## Vitis vinifera UDP-glucuronate decarboxylase (VIT_13s0019g00840)

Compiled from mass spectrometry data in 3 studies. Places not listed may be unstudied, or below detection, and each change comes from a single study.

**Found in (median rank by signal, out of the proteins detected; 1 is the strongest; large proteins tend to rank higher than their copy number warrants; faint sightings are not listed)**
berry skin (Vitis vinifera with Vitis berlandieri with Vitis riparia)	rank 93 of 1000 (1 study)
berry skin	rank 96 of 1000 (1 study)
leaf petiole (Vitis vinifera with Grapevine red blotch virus)	rank 400 of 4000 (1 study)
berry skin (Vitis vinifera with Vitis labrusca)	rank 190 of 820 (1 study)
leaf petiole	rank 540 of 3900 (1 study)
berry mesocarp	rank 520 of 1400 (1 study)
young leaf (Vitis vinifera with Grapevine red blotch virus)	rank 1100 of 2400 (1 study)
young leaf	rank 1200 of 2400 (1 study)
leaf	rank 1800 of 2900 (1 study)
leaf (Vitis vinifera with Grapevine red blotch virus)	rank 2000 of 3000 (1 study)

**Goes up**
berry mesocarp of Niagara Rosada grapevine | post-veraison vs pre-veraison | 2.3x (n=3)
berry mesocarp of Niagara Rosada grapevine | post-veraison vs veraison | 1.8x (n=3)